Chlorocebus sabaeus SLK (STE20 like kinase) [A0A0D9QZ33]

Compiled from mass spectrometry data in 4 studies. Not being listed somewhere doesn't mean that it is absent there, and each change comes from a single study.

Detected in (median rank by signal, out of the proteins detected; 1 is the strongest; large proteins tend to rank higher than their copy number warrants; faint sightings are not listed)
- Vero E6 cells; #360 of 5100 (2 studies, 240 to 480)
- Vero E6 cells (Chlorocebus sabaeus with Severe acute respiratory syndrome coronavirus 2); #430 of 4400 (3 studies, 420 to 2100)
- COS-7 cells; #2000 of 7900 (1 study)